nrp2b Neuropilin in Danio rerio

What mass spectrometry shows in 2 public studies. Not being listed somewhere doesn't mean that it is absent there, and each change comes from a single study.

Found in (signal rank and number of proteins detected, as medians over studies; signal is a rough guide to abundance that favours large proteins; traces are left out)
- PAC2 cells [rank 2600 of 6400 (1 study)]
- larva [rank 3400 of 6000 (1 study)]

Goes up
- zebrafish PAC2 embryonic cell line cultured cells | day 14 (stationary phase) vs day 8 (exponential phase) | 1.9× (n=4)
- zebrafish PAC2 embryonic cell line cultured cells | day 28 (late stationary phase) vs day 4 (early exponential phase) | 3.6× (n=3)
- zebrafish PAC2 embryonic cell line cultured cells | day 18 (early stationary phase) vs day 7 (mid-exponential phase) | 2.5× (n=3)